Arabidopsis thaliana GSH1 Glutamate--cysteine ligase, chloroplastic

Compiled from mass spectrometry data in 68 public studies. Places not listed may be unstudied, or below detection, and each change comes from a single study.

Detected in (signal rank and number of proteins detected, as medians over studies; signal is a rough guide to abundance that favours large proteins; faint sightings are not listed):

cell suspension culture	no. 400 of 4800 (1 study)
whole plant	no. 500 of 4600 (5 studies, 220 to 1100)
root	no. 560 of 4800 (7 studies, 320 to 1100)
leaf epidermis	no. 540 of 3700 (1 study)
seedling	no. 560 of 3900 (20 studies, middle half 460 to 660)
seedling (Arabidopsis thaliana with Actinacidiphila cocklensis)	no. 450 of 2400 (1 study)
cultured cells	no. 550 of 3500 (3 studies, 270 to 800)
seedling (Arabidopsis thaliana with Actinacidiphila bryophytorum)	no. 470 of 2400 (1 study)
dry seed	no. 520 of 2800 (1 study)
rosette	no. 490 of 2500 (5 studies, 280 to 2000)
shoot	no. 740 of 4400 (5 studies, 390 to 840)
leaf	no. 510 of 2100 (17 studies, middle half 390 to 550)
leaf epidermis (Arabidopsis thaliana with Fusarium graminearum)	no. 810 of 3600 (1 study)
seed	no. 750 of 1400 (3 studies, 440 to 810)
mature pollen	no. 1700 of 3700 (1 study)

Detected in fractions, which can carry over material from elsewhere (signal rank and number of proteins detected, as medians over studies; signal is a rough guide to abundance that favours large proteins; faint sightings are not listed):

hypocotyl, cytosol	no. 160 of 2900 (1 study)
cell suspension culture, soluble fraction	no. 310 of 6000 (1 study)
leaf, chloroplasts	no. 200 of 1400 (1 study)
cotyledon, soluble fraction	no. 260 of 1800 (1 study)
leaf, ammonium sulfate fraction	no. 300 of 1300 (1 study)
seed, monosomes	no. 760 of 6300 (1 study)
seed, polysomes	no. 1200 of 5300 (1 study)

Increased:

G. diazotrophicus PAL5 volatiles (21 days) vs no volatiles, in roots of Arabidopsis thaliana seedlings: 2.7× (n=3)
nitrogen starvation vs control with nitrogen, in Arabidopsis thaliana Col-0 plants: 1.7× (n=4)
nitrogen starvation vs control with nitrogen, in atg5 knockout, in Arabidopsis thaliana plants: 1.5× (n=4)
nitrogen starvation vs control with nitrogen, in atg7 knockout, in Arabidopsis thaliana plants: 1.5× (n=4)

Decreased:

phosphate vs phosphate-starved, in Arabidopsis thaliana suspension cell cultures: 1.8× (n=4)

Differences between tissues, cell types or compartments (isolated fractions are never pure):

purified trichomes vs trichome-depleted leaf, in Arabidopsis thaliana: 6.8× lower (n=4)